# Glycine max LOC100305777, Uncharacterized protein

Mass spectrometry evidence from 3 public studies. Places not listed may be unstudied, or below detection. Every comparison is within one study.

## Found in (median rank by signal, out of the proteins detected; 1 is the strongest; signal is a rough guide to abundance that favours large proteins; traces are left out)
- radicle: rank 190 of 3100 (1 study)
- alternative protein food: rank 320 of 4300 (1 study)
- seed: rank 600 of 3500 (1 study)